Title: degS – Serine endoprotease DegS, Escherichia coli

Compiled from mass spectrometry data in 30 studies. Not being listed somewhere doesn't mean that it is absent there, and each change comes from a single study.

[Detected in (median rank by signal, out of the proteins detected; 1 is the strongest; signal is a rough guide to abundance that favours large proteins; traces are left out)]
cultured cells (Escherichia coli with Escherichia virus T7)  #1300 of 2700 (1 study)
cultured cells  #1200 of 2100 (22 studies, middle half 1000 to 1300)
cultured cells (Escherichia coli with Escherichia phage hildybeyeler)  #1400 of 2400 (1 study)
biofilm  #1600 of 2400 (1 study)

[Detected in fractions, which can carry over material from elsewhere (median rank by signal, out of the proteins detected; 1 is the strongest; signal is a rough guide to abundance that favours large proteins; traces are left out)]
cultured cells, membranes  #340 of 1300 (1 study)
cultured cells, membrane vesicles, gradient fraction 4  #470 of 2000 (1 study)
cultured cells, membrane vesicles, gradient fraction 3  #460 of 1600 (1 study)
cultured cells, membrane vesicles, gradient fraction 5  #520 of 2000 (1 study)

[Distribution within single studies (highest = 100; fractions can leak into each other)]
fractions of cultured cells: membrane vesicles, gradient fraction 4 100, membrane vesicles, gradient fraction 3 85, membrane vesicles, gradient fraction 5 82, membrane vesicles, gradient fraction 6 65, down to membrane vesicles 36
fractions of cultured cells: Tris/Triton X-100-soluble fraction 100, Tris/SDS-soluble fraction 69

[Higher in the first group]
Escherichia coli W3110 Δrha cells carrying a rhamnose-inducible expression vector, grown in LB; periplasmic hGH production (OmpA signal peptide) vs empty vector: 1.6× (n=3)
Escherichia coli K-12 cells growing in LB; 90 min outgrowth vs stationary phase (0 min): 4.4× (n=2)
Escherichia coli ATCC 25922 grown to early stationary phase in Mueller-Hinton broth; nitroxoline-resistant mutant M10 vs wild type: 1.9× (n=4)

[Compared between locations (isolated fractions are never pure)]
Escherichia coli K-12 MG1655 cells grown in LB to early stationary phase; Tris/Triton X-100-soluble fraction vs Tris-soluble fraction: quantified only in Triton-soluble (n=3)
Escherichia coli K-12 MG1655 cells grown in LB to early stationary phase; Tris/SDS-soluble fraction vs Tris-soluble fraction: quantified only in SDS-soluble (n=3)